Pseudomonas aeruginosa hemC (Porphobilinogen deaminase) [Q60169]

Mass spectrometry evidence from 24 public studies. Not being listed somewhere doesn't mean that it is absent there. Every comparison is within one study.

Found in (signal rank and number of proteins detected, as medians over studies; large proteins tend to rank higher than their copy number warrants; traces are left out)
* pellicle biofilm	#290 of 1800 (1 study)
* cultured cells (Pseudomonas aeruginosa with Pseudomonas phage WCHPA-P1)	#770 of 3400 (1 study)
* cultured cells	#770 of 2700 (19 studies, middle half 600 to 1100)
* cultured cells (Pseudomonas aeruginosa with Pseudomonas phage phiKZ)	#1200 of 3000 (2 studies, 980 to 1300)
* intracellular in epithelial cells (Pseudomonas aeruginosa with Homo sapiens)	#1500 of 4200 (1 study)

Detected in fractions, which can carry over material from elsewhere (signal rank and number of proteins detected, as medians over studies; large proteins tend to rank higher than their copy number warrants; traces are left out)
* cultured cells, soluble fraction	#460 of 2200 (1 study)
* cultured cells, membranes	#1000 of 3600 (1 study)

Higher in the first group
* SsoPox W263I plus GcL lactonases vs inactive SsoPox 5A8, in Pseudomonas aeruginosa PA14 cultures: 4.9-fold (n=4)
* oxaborole-resistant mutant 11 vs wild type, in Pseudomonas aeruginosa cultured in LB medium to early stationary phase: 1.5-fold (n=4)